## ZNF212 (Zinc finger protein 212) in Homo sapiens

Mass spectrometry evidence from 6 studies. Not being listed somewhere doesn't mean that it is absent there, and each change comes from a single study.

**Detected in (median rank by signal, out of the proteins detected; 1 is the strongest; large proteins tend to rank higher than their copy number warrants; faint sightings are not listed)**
• germinal vesicle oocytes — rank 2800 of 6000 (1 study)
• 2-cell embryo — rank 4000 of 6100 (1 study)

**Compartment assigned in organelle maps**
• nucleus — NCI-H2009 cells

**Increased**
• human Calu-3 lung adenocarcinoma cells | ancestral SARS-CoV-2 (7 days) vs UV-inactivated ancestral virus | 1.5-fold (n=3)
• human Calu-3 lung adenocarcinoma cells | ancestral SARS-CoV-2 (7 days) vs not infected | 1.8-fold (n=3)
• human Calu-3 lung adenocarcinoma cells | alpha variant SARS-CoV-2 (7 days) vs not infected | 1.4-fold (n=3)

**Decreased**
• H9 human embryonic stem cells differentiating into induced neurons by NGN2 induction | day 2 vs day 0 of neuronal differentiation | 1.3-fold (n=2)
• H9 human embryonic stem cells differentiating into induced neurons by NGN2 induction | day 8 vs day 0 of neuronal differentiation | 1.3-fold (n=2)
• H9 human embryonic stem cells differentiating into induced neurons by NGN2 induction | day 12 vs day 0 of neuronal differentiation | 1.4-fold (n=2)

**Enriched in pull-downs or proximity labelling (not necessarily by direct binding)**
• streptavidin pull-downs of biotinylated proteins from human HEK293T cells expressing miniTurbo fusions | ZNF746 miniTurbo pull-down (DMSO) vs NLS-miniTurbo control | quantified only in ZNF746 DMSO (n=3)

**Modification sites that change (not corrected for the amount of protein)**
• K74 acetylation (Q9UDV6): human HAP1 cells | MS-275 (3 µM, 6 h) vs untreated | 1.5-fold lower (n=3)
• K74 acetylation (Q9UDV6): human HAP1 cells | MS-275 (3 µM, 24 h) vs untreated | 1.5-fold lower (n=3)